== Solanum lycopersicum LOC101257063, Uncharacterized protein ==

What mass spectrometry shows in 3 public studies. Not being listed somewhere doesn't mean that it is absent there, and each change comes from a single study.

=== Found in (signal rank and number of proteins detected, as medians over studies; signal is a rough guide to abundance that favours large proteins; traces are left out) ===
- stamen [rank 370 of 2100 (1 study)]
- leaf [rank 410 of 2100 (1 study)]

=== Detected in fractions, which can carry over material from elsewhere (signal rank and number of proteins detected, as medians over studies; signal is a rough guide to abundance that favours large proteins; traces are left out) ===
- phloem exudate [rank 190 of 1900 (1 study)]